Title: Mus musculus Khdc1c (KH homology domain-containing protein 1C)

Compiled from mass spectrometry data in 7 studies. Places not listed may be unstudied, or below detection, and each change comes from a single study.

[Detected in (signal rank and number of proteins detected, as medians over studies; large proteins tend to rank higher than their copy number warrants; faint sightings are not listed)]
- oocytes — #430 of 2500 (4 studies, 270 to 970)
- MII oocytes — #600 of 3800 (2 studies, 480 to 720)
- 1-cell embryo — #880 of 2500 (1 study)
- 2-cell embryo — #950 of 2200 (1 study)
- 4-cell embryo — #960 of 2000 (1 study)
- 8-cell embryo — #1100 of 2400 (1 study)

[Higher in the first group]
- oocytes isolated from mouse ovaries; postnatal day 5 vs day 2: 5.3x (n=6)
- oocytes isolated from mouse ovaries; postnatal day 10 vs day 5: 1.8x (n=6)
- oocytes isolated from mouse ovaries; postnatal day 15 vs day 10: 2.6x (n=6)